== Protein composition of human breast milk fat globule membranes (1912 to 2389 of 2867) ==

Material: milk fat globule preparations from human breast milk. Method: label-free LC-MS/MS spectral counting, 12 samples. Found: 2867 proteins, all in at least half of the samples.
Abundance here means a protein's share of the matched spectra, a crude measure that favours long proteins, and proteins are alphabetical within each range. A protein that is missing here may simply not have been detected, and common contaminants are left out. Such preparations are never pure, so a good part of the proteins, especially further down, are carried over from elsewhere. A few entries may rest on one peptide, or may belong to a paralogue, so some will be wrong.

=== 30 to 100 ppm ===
symbol	description
ABHD16A	Phosphatidylserine lipase ABHD16A
ABHD3	Phospholipase ABHD3
ACBD5	Acyl-CoA-binding domain-containing protein 5
ACP2	Lysosomal acid phosphatase
ACSL5	Long-chain-fatty-acid--CoA ligase 5
ACTBL2	Beta-actin-like protein 2
ADGRE2	Adhesion G protein-coupled receptor E2
ADRM1	Proteasomal ubiquitin receptor ADRM1
AHSA1	Activator of 90 kDa heat shock protein ATPase homolog 1
AIFM1	Apoptosis-inducing factor 1, mitochondrial
AIG1	Androgen-induced gene 1 protein
AKAP13	A-kinase anchor protein 13
ALG8	Dolichyl pyrophosphate Glc1Man9GlcNAc2 alpha-1,3-glucosyltransferase
ANKH	Mineralization regulator ANKH
ANKRD28	Serine/threonine-protein phosphatase 6 regulatory ankyrin repeat subunit A
AP2B1	AP-2 complex subunit beta
APH1A	Gamma-secretase subunit APH-1A
APOL2	Apolipoprotein L2
ARHGAP12	Rho GTPase-activating protein 12
ARHGEF5	Rho guanine nucleotide exchange factor 5
ARL8B	ADP-ribosylation factor-like protein 8B
ARPC1A	Actin-related protein 2/3 complex subunit 1A
ARPC5	Actin-related protein 2/3 complex subunit 5
ASRGL1	Isoaspartyl peptidase/L-asparaginase
ATG101	Autophagy-related protein 101
ATG3	Ubiquitin-like-conjugating enzyme ATG3
ATG4C	Cysteine protease ATG4C
ATIC	Bifunctional purine biosynthesis protein ATIC
ATP5F1D	ATP synthase F(1) complex subunit delta, mitochondrial
ATP5MD	ATP synthase membrane subunit DAPIT, mitochondrial
ATP5MG	ATP synthase F(0) complex subunit g, mitochondrial
ATP6AP1	V-type proton ATPase subunit S1
ATXN10	Ataxin-10
ATXN2L	Ataxin-2-like protein
AVL9	Late secretory pathway protein AVL9 homolog
B3GLCT	Beta-1,3-glucosyltransferase
BABAM1	BRISC and BRCA1-A complex member 1
BABAM2	BRISC and BRCA1-A complex member 2
BAIAP2L1	BAR/IMD domain-containing adapter protein 2-like 1
BCKDHB	2-oxoisovalerate dehydrogenase subunit beta, mitochondrial
BDH1	D-beta-hydroxybutyrate dehydrogenase, mitochondrial
BNIP1	Vesicle transport protein SEC20
BOLA2	BolA-like protein 2
BPNT2	Golgi-resident adenosine 3',5'-bisphosphate 3'-phosphatase
BRCC3	Lys-63-specific deubiquitinase BRCC36
BTF3L4	Transcription factor BTF3 homolog 4
BZW2	Basic leucine zipper and W2 domain-containing protein 2
C1GALT1	Glycoprotein-N-acetylgalactosamine 3-beta-galactosyltransferase 1
C2CD5	C2 domain-containing protein 5
CAPN7	Calpain-7
CASP1	Caspase-1
CC2D1B	Coiled-coil and C2 domain-containing protein 1B
CCDC134	Coiled-coil domain-containing protein 134
CCDC22	Coiled-coil domain-containing protein 22
CCM2	Cerebral cavernous malformations 2 protein
CCPG1	Cell cycle progression protein 1
CCS	Copper chaperone for superoxide dismutase
CD33	Myeloid cell surface antigen CD33
CD44	CD44 antigen
CD63	CD63 antigen
CEPT1	Choline/ethanolaminephosphotransferase 1
CERK	Ceramide kinase
CHMP2A	Charged multivesicular body protein 2a
CHMP4A	Charged multivesicular body protein 4a
CIAO1	Probable cytosolic iron-sulfur protein assembly protein CIAO1
CISD1	CDGSH iron-sulfur domain-containing protein 1
CKAP5	Cytoskeleton-associated protein 5
CKB	Creatine kinase B-type
CLASP1	CLIP-associating protein 1
CLDN23	Claudin-23
CLN3	Battenin
CNOT1	CCR4-NOT transcription complex subunit 1
CNPY3	Protein canopy homolog 3
COMMD4	COMM domain-containing protein 4
COPG2	Coatomer subunit gamma-2
COPS8	COP9 signalosome complex subunit 8
CORO1C	Coronin-1C
COX5B	Cytochrome c oxidase subunit 5B, mitochondrial
CRELD1	Protein disulfide isomerase CRELD1
CRKL	Crk-like protein
CRYZ	Quinone oxidoreductase
CST3	Cystatin-C
CTNNA2	Catenin alpha-2
CTNND1	Catenin delta-1
CTTN	Src substrate cortactin
CUL1	Cullin-1
CUL3	Cullin-3
CUL5	Cullin-5
CYBC1	Cytochrome b-245 chaperone 1
CYTH2	Cytohesin-2
CZIB	CXXC motif containing zinc binding protein
DAAM1	Disheveled-associated activator of morphogenesis 1
DAPK2	Death-associated protein kinase 2
DBT	Lipoamide acyltransferase component of branched-chain alpha-keto acid dehydrogenase complex, mitochondrial
DCAKD	Dephospho-CoA kinase domain-containing protein
DCTN4	Dynactin subunit 4
DCTN5	Dynactin subunit 5
DDAH2	Putative hydrolase DDAH2
DDR1	Epithelial discoidin domain-containing receptor 1
DEFB1	Beta-defensin 1
DERA	Deoxyribose-phosphate aldolase
DHRS13	Dehydrogenase/reductase SDR family member 13
DIRAS2	GTP-binding protein Di-Ras2
DNAJC12	DnaJ homolog subfamily C member 12
DNAJC16	DnaJ homolog subfamily C member 16
DNAJC25	DnaJ homolog subfamily C member 25
DNPH1	5-hydroxymethyl-dUMP N-hydrolase
DOLPP1	Dolichyldiphosphatase 1
DPM3	Dolichol-phosphate mannosyltransferase subunit 3
DPP7	Dipeptidyl peptidase 2
EDC4	Enhancer of mRNA-decapping protein 4
EDEM3	ER degradation-enhancing alpha-mannosidase-like protein 3
EIF2A	Eukaryotic translation initiation factor 2A
EIF4G3	Eukaryotic translation initiation factor 4 gamma 3
EIF4H	Eukaryotic translation initiation factor 4H
ELP1	Elongator complex protein 1
EMC4	ER membrane protein complex subunit 4
ENDOD1	Endonuclease domain-containing 1 protein
EPHB4	Ephrin type-B receptor 4
EPS15	Epidermal growth factor receptor substrate 15
ERGIC3	Endoplasmic reticulum-Golgi intermediate compartment protein 3
ESRP1	Epithelial splicing regulatory protein 1
ETF1	Eukaryotic peptide chain release factor subunit 1
ETFB	Electron transfer flavoprotein subunit beta
ETHE1	Persulfide dioxygenase ETHE1, mitochondrial
EVPL	Envoplakin
EXOC3	Exocyst complex component 3
EXOC8	Exocyst complex component 8
FA2H	Fatty acid 2-hydroxylase
FAHD2A	Oxaloacetate tautomerase FAHD2A, mitochondrial
FAIM	Fas apoptotic inhibitory molecule 1
FAM129A	Protein Niban
FAM160B2	Protein FAM160B2
FAM3C	Protein FAM3C
FAM98A	Protein FAM98A
FHOD1	FH1/FH2 domain-containing protein 1
FITM2	Acyl-coenzyme A diphosphatase FITM2
FN3K	Fructosamine-3-kinase
FNDC3B	Fibronectin type III domain-containing protein 3B
FNTA	Protein farnesyltransferase/geranylgeranyltransferase type-1 subunit alpha
FPGT	Fucose-1-phosphate guanylyltransferase
FUBP3	Far upstream element-binding protein 3
FUT6	4-galactosyl-N-acetylglucosaminide 3-alpha-L-fucosyltransferase FUT6
FZD1	Frizzled-1
G0S2	G0/G1 switch protein 2
GALK2	N-acetylgalactosamine kinase
GAPVD1	GTPase-activating protein and VPS9 domain-containing protein 1
GATD3B	Glutamine amidotransferase-like class 1 domain-containing protein 3B, mitochondrial
GBP1/GBP2	Guanylate-binding protein 1
GCLM	Glutamate--cysteine ligase regulatory subunit
GCSH	Glycine cleavage system H protein, mitochondrial
GET4	Golgi to ER traffic protein 4 homolog
GGCX	Vitamin K-dependent gamma-carboxylase
GIT2	ARF GTPase-activating protein GIT2
GK3/GK	Glycerol kinase 3
GLB1	Beta-galactosidase
GLUD1	Glutamate dehydrogenase 1, mitochondrial
GNG5	Guanine nucleotide-binding protein G(I)/G(S)/G(O) subunit gamma-5
GNPNAT1	Glucosamine 6-phosphate N-acetyltransferase
GOLM1	Golgi membrane protein 1
GPAA1	GPI-anchor transamidase component GPAA1
GPR89A/GPR89B	Golgi pH regulator A
GRK3	G protein-coupled receptor kinase 3
GSK3A	Glycogen synthase kinase-3 alpha
GSK3B	Glycogen synthase kinase-3 beta
GSTM2	Glutathione S-transferase Mu 2
GUSB	Beta-glucuronidase
GYG1	Glycogenin-1
H2AZ2	Histone H2A.V
H3-3A	Histone H3.3
H3C15	Histone H3.2
HDAC11	Histone deacetylase 11
HDAC6	Protein deacetylase HDAC6
HEATR5B	HEAT repeat-containing protein 5B
HERC4	Probable E3 ubiquitin-protein ligase HERC4
HGD	Homogentisate 1,2-dioxygenase
HINT1	Adenosine 5'-monophosphoramidase HINT1
HK1	Hexokinase-1
HNRNPA2B1	Heterogeneous nuclear ribonucleoproteins A2/B1
HNRNPA3	Heterogeneous nuclear ribonucleoprotein A3
HNRNPH1/HNRNPH2	Heterogeneous nuclear ribonucleoprotein H
HNRNPR	Heterogeneous nuclear ribonucleoprotein R
HOOK1	Protein Hook homolog 1
HS1BP3	HCLS1-binding protein 3
IARS2	Isoleucine--tRNA ligase, mitochondrial
ICAM1	Intercellular adhesion molecule 1
ICMT	Protein-S-isoprenylcysteine O-methyltransferase
IFI35	Interferon-induced 35 kDa protein
IGHG2	Immunoglobulin heavy constant gamma 2
IGHG3	Immunoglobulin heavy constant gamma 3
IGKV3-20	Immunoglobulin kappa variable 3-20
INPP5K	Inositol polyphosphate 5-phosphatase K
INSR	Insulin receptor
ISG15	Ubiquitin-like protein ISG15
ISG20	Interferon-stimulated gene 20 kDa protein
ITGA1	Integrin alpha-1
ITPR2	Inositol 1,4,5-trisphosphate-gated calcium channel ITPR2
IVD	Isovaleryl-CoA dehydrogenase, mitochondrial
JAGN1	Protein jagunal homolog 1
JMJD7	Bifunctional peptidase and (3S)-lysyl hydroxylase JMJD7
KCNK6	Potassium channel subfamily K member 6
KDELR3	ER lumen protein-retaining receptor 3
KLC3	Kinesin light chain 3
KRTCAP3	Keratinocyte-associated protein 3
LACTB2	Endoribonuclease LACTB2
LAMB2	Laminin subunit beta-2
LAMTOR1	Ragulator complex protein LAMTOR1
LARP4	La-related protein 4
LCK	Tyrosine-protein kinase Lck
LGALS1	Galectin-1
LGALSL	Galectin-related protein
LGMN	Legumain
LIMS1	LIM and senescent cell antigen-like-containing domain protein 1
LMAN2L	VIP36-like protein
LMBRD1	Lysosomal cobalamin transport escort protein LMBD1
LONP2	Lon protease homolog 2, peroxisomal
LPCAT2	Lysophosphatidylcholine acyltransferase 2
LPCAT3	Lysophospholipid acyltransferase 5
LRRC8A	Volume-regulated anion channel subunit LRRC8A
LRSAM1	E3 ubiquitin-protein ligase LRSAM1
MAP2K4	Dual specificity mitogen-activated protein kinase kinase 4
MAP4K5	Mitogen-activated protein kinase kinase kinase kinase 5
MAPRE1	Microtubule-associated protein RP/EB family member 1
MAT2B	Methionine adenosyltransferase 2 subunit beta
ME1	NADP-dependent malic enzyme
MEGF9	Multiple epidermal growth factor-like domains protein 9
MEMO1	Protein MEMO1
MFSD10	Major facilitator superfamily domain-containing protein 10
MFSD3	Major facilitator superfamily domain-containing protein 3
MICALL1	MICAL-like protein 1
MIEN1	Migration and invasion enhancer 1
MINPP1	Multiple inositol polyphosphate phosphatase 1
MMS19	MMS19 nucleotide excision repair protein homolog
MOB1A/MOB1B	MOB kinase activator 1A
MOSPD2	Motile sperm domain-containing protein 2
MOXD1	DBH-like monooxygenase protein 1
MRI1	Methylthioribose-1-phosphate isomerase
MTMR14	Phosphatidylinositol-3,5-bisphosphate 3-phosphatase MTMR14
MTX2	Metaxin-2
MYDGF	Myeloid-derived growth factor
MYL1/MYL3	Myosin light chain 1/3, skeletal muscle isoform
NAGLU	Alpha-N-acetylglucosaminidase
NAXD	ATP-dependent (S)-NAD(P)H-hydrate dehydratase
NDUFA5	NADH dehydrogenase [ubiquinone] 1 alpha subcomplex subunit 5
NDUFA7	NADH dehydrogenase [ubiquinone] 1 alpha subcomplex subunit 7
NDUFB5	NADH dehydrogenase [ubiquinone] 1 beta subcomplex subunit 5, mitochondrial
NDUFS6	NADH dehydrogenase [ubiquinone] iron-sulfur protein 6, mitochondrial
NDUFV1	NADH dehydrogenase [ubiquinone] flavoprotein 1, mitochondrial
NIT2	Omega-amidase NIT2
NKIRAS2	NF-kappa-B inhibitor-interacting Ras-like protein 2
NME2P1	Putative nucleoside diphosphate kinase
NNT	NAD(P) transhydrogenase, mitochondrial
NOCT	Nocturnin
NPDC1	Neural proliferation differentiation and control protein 1
NPEPL1	Probable aminopeptidase NPEPL1
NPM1	Nucleophosmin
NR3C1	Glucocorticoid receptor
NRAS	GTPase NRas
NSFL1C	NSFL1 cofactor p47
NTPCR	Cancer-related nucleoside-triphosphatase
NUBP2	Cytosolic Fe-S cluster assembly factor NUBP2
NUDC	Nuclear migration protein nudC
NUDCD1	NudC domain-containing protein 1
NUDT19	Acyl-coenzyme A diphosphatase NUDT19
NUDT5	ADP-sugar pyrophosphatase
NUTF2	Nuclear transport factor 2
ORM1	Alpha-1-acid glycoprotein 1
OSBPL11	Oxysterol-binding protein-related protein 11
OSTC	Oligosaccharyltransferase complex subunit OSTC
P2RY2	P2Y purinoceptor 2
P3H1	Prolyl 3-hydroxylase 1
PANK4	4'-phosphopantetheine phosphatase
PARVA	Alpha-parvin
PCYOX1L	Prenylcysteine oxidase 1-like
PDPK1	3-phosphoinositide-dependent protein kinase 1
PEX10	Peroxisome biogenesis factor 10
PEX12	Peroxisome assembly protein 12
PFDN2	Prefoldin subunit 2
PFKP	ATP-dependent 6-phosphofructokinase, platelet type
PGPEP1	Pyroglutamyl-peptidase 1
PHKB	Phosphorylase b kinase regulatory subunit beta
PIN1	Peptidyl-prolyl cis-trans isomerase NIMA-interacting 1
PIN4	Peptidyl-prolyl cis-trans isomerase NIMA-interacting 4
PIP5K1B	Phosphatidylinositol 4-phosphate 5-kinase type-1 beta
PITHD1	PITH domain-containing protein 1
PKP3	Plakophilin-3
PLIN4	Perilipin-4
PLLP	Plasmolipin
PLOD1	Procollagen-lysine,2-oxoglutarate 5-dioxygenase 1
PLOD3	Multifunctional procollagen lysine hydroxylase and glycosyltransferase LH3
PLP2	Proteolipid protein 2
PLTP	Phospholipid transfer protein
PMPCA	Mitochondrial-processing peptidase subunit alpha
POLR2H	DNA-directed RNA polymerases I, II, and III subunit RPABC3
POMK	Protein O-mannose kinase
PON1	Serum paraoxonase/arylesterase 1
PPM1B	Protein phosphatase 1B
PPP1CA	Serine/threonine-protein phosphatase PP1-alpha catalytic subunit
PPP2R5C	Serine/threonine-protein phosphatase 2A 56 kDa regulatory subunit gamma isoform
PPP2R5D	Serine/threonine-protein phosphatase 2A 56 kDa regulatory subunit delta isoform
PPP3CA	Protein phosphatase 3 catalytic subunit alpha
PPP5C	Serine/threonine-protein phosphatase 5
PPP6R3	Serine/threonine-protein phosphatase 6 regulatory subunit 3
PRKCH	Protein kinase C eta type
PRKCI	Protein kinase C iota type
PRKCZ	Protein kinase C zeta type
PSCA	Prostate stem cell antigen
PSMB6	Proteasome subunit beta type-6
PSMB7	Proteasome subunit beta type-7
PSMF1	Proteasome inhibitor PI31 subunit
PTDSS2	Phosphatidylserine synthase 2
PTGFRN	Prostaglandin F2 receptor negative regulator
PTGR2	Prostaglandin reductase 2
PTK7	Inactive tyrosine-protein kinase 7
PTRHD1	Putative peptidyl-tRNA hydrolase PTRHD1
PXN	Paxillin
PYCARD	Apoptosis-associated speck-like protein containing a CARD
QPCTL	Glutaminyl-peptide cyclotransferase-like protein
RAB11FIP1	Rab11 family-interacting protein 1
RAB11FIP5	Rab11 family-interacting protein 5
RAB20	Ras-related protein Rab-20
RAC2	Ras-related C3 botulinum toxin substrate 2
RANBP1	Ran-specific GTPase-activating protein
RAPGEF2	Rap guanine nucleotide exchange factor 2
RASEF	Ras and EF-hand domain-containing protein
RASSF6	Ras association domain-containing protein 6
RETREG3	Reticulophagy regulator 3
RHOD	Rho-related GTP-binding protein RhoD
RHOQ	Rho-related GTP-binding protein RhoQ
RICTOR	Rapamycin-insensitive companion of mTOR
RNASE4	Ribonuclease 4
RNASEL	2-5A-dependent ribonuclease
RPL26	Large ribosomal subunit protein uL24
RPL31	Large ribosomal subunit protein eL31
RPS27L	Ribosomal protein eS27-like
RPS28	Small ribosomal subunit protein eS28
RWDD1	RWD domain-containing protein 1
S100A10	Protein S100-A10
S100A6	Protein S100-A6
S100A8	Protein S100-A8
SARAF	Store-operated calcium entry-associated regulatory factor
SBF1	Myotubularin-related protein 5
SCRN2	Secernin-2
SDF2	Stromal cell-derived factor 2
SDF4	45 kDa calcium-binding protein
SEPTIN11	Septin-11
SEPTIN9	Septin-9
SFXN1	Sideroflexin-1
SGTA	Small glutamine-rich tetratricopeptide repeat-containing protein alpha
SH3GL1	Endophilin-A2
SIL1	Nucleotide exchange factor SIL1
SLC25A13	Calcium-binding mitochondrial carrier protein Aralar2
SLC25A17	Peroxisomal membrane protein PMP34
SLC27A4	Long-chain fatty acid transport protein 4
SLC35A3	UDP-N-acetylglucosamine transporter
SLC35B1	Solute carrier family 35 member B1
SLC37A4	Glucose-6-phosphate exchanger SLC37A4
SLC39A11	Zinc transporter ZIP11
SLC41A3	Solute carrier family 41 member 3
SLC49A3	Solute carrier family 49 member A3
SLC52A2	Solute carrier family 52, riboflavin transporter, member 2
SLC5A6	Sodium-dependent multivitamin transporter
SLC7A1	High affinity cationic amino acid transporter 1
SNX18	Sorting nexin-18
SNX27	Sorting nexin-27
SNX8	Sorting nexin-8
SOAT1	Sterol O-acyltransferase 1
SPAG9	C-Jun-amino-terminal kinase-interacting protein 4
SPNS1	Protein spinster homolog 1
SRC	Proto-oncogene tyrosine-protein kinase Src
SRI	Sorcin
SRR	Serine racemase
STAT6	Signal transducer and activator of transcription 6
STK16	Serine/threonine-protein kinase 16
STK38L	Serine/threonine-protein kinase 38-like
STX7	Syntaxin-7
STYK1	Tyrosine-protein kinase STYK1
SUCO	SUN domain-containing ossification factor
SYT7	Synaptotagmin-7
TAPBPL	Tapasin-related protein
TBC1D10A	TBC1 domain family member 10A
TECPR1	Tectonin beta-propeller repeat-containing protein 1
TGOLN2	Trans-Golgi network integral membrane protein 2
TIA1	Cytotoxic granule associated RNA binding protein TIA1
TIMP1	Metalloproteinase inhibitor 1
TIPRL	TIP41-like protein
TIRAP	Toll/interleukin-1 receptor domain-containing adapter protein
TLCD1	TLC domain-containing protein 1
TLN2	Talin-2
TMEM159	Promethin
TMEM161A	Transmembrane protein 161A
TMEM165	Putative divalent cation/proton antiporter TMEM165
TMEM245	Transmembrane protein 245
TMEM41A	Transmembrane protein 41A
TMEM41B	Transmembrane protein 41B
TMEM53	Transmembrane protein 53
TMEM62	Transmembrane protein 62
TMEM87A	Transmembrane protein 87A
TMEM92	Transmembrane protein 92
TMEM97	Sigma intracellular receptor 2
TMSB10	Thymosin beta-10
TMX4	Thioredoxin-related transmembrane protein 4
TNFRSF14	Tumor necrosis factor receptor superfamily member 14
TOM1L2	TOM1-like protein 2
TP53I3	Quinone oxidoreductase PIG3
TRAPPC2/TRAPPC2B	Trafficking protein particle complex subunit 2
TRAPPC6B	Trafficking protein particle complex subunit 6B
TSPAN4	Tetraspanin-4
TST	Thiosulfate sulfurtransferase
TTC1	Tetratricopeptide repeat protein 1
TTC9C	Tetratricopeptide repeat protein 9C
TUBB3	Tubulin beta-3 chain
TUBG1	Tubulin gamma-1 chain
TYSND1	Peroxisomal leader peptide-processing protease
UBE2M	NEDD8-conjugating enzyme Ubc12
UBE2N	Ubiquitin-conjugating enzyme E2 N
UBE2V1	Ubiquitin-conjugating enzyme E2 variant 1
UBLCP1	Ubiquitin-like domain-containing CTD phosphatase 1
UBTD1	Ubiquitin domain-containing protein 1
UBTD2	Ubiquitin domain-containing protein 2
UCHL5	Ubiquitin carboxyl-terminal hydrolase isozyme L5
UFC1	Ubiquitin-fold modifier-conjugating enzyme 1
UFM1	Ubiquitin-fold modifier 1
UGT8	2-hydroxyacylsphingosine 1-beta-galactosyltransferase
UNC45A	Protein unc-45 homolog A
UQCRB	Cytochrome b-c1 complex subunit 7
UQCRFS1	Cytochrome b-c1 complex subunit Rieske, mitochondrial
USP10	Ubiquitin carboxyl-terminal hydrolase 10
USP12	Ubiquitin carboxyl-terminal hydrolase 12
USP40	Ubiquitin carboxyl-terminal hydrolase 40
VAMP2/VAMP3	Vesicle-associated membrane protein 2
VKORC1	Vitamin K epoxide reductase complex subunit 1
VPS26B	Vacuolar protein sorting-associated protein 26B
VPS33B	Vacuolar protein sorting-associated protein 33B
VPS37B	Vacuolar protein sorting-associated protein 37B
VPS51	Vacuolar protein sorting-associated protein 51 homolog
VSNL1	Visinin-like protein 1
WASHC4	WASH complex subunit 4
WASHC5	WASH complex subunit 5
WDFY1	WD repeat and FYVE domain-containing protein 1
WDR48	WD repeat-containing protein 48
WDR81	WD repeat-containing protein 81
WIPI1	WD repeat domain phosphoinositide-interacting protein 1
WIPI2	WD repeat domain phosphoinositide-interacting protein 2
YBX3	Y-box-binding protein 3
YIF1A	Protein YIF1A
YTHDF1	YTH domain-containing family protein 1
ZDHHC3	Palmitoyltransferase ZDHHC3
ZNF185	Zinc finger protein 185

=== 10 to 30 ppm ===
gene	protein_name
ADK	Adenosine kinase
AK2	Adenylate kinase 2, mitochondrial
ATP1B3	Sodium/potassium-transporting ATPase subunit beta-3
CAMK2G	Calcium/calmodulin-dependent protein kinase type II subunit gamma
CTDSPL	CTD small phosphatase-like protein
DGKH	Diacylglycerol kinase eta
FN3KRP	Ketosamine-3-kinase
HPCAL1	Hippocalcin-like protein 1
JTB	Protein JTB
LAMTOR3	Ragulator complex protein LAMTOR3
LDHAL6B	L-lactate dehydrogenase A-like 6B
LHPP	Phospholysine phosphohistidine inorganic pyrophosphate phosphatase
M6PR	Cation-dependent mannose-6-phosphate receptor
NDUFV2	NADH dehydrogenase [ubiquinone] flavoprotein 2, mitochondrial
NUDT12	NAD-capped RNA hydrolase NUDT12
PHLDA2	Pleckstrin homology-like domain family A member 2
PLA2G12A	Group XIIA secretory phospholipase A2
RAB38	Ras-related protein Rab-38
RHOT2	Mitochondrial Rho GTPase 2
SDHC	Succinate dehydrogenase cytochrome b560 subunit, mitochondrial
SLC35C1	GDP-fucose transporter 1
SMAD2/SMAD3	Mothers against decapentaplegic homolog 2
SNRPD1	Small nuclear ribonucleoprotein Sm D1
STC1	Stanniocalcin-1
STIM1/STIM2	Stromal interaction molecule 1
TFPI	Tissue factor pathway inhibitor
VAMP7	Vesicle-associated membrane protein 7
VPS35L	VPS35 endosomal protein-sorting factor-like
ZZEF1	Zinc finger ZZ-type and EF-hand domain-containing protein 1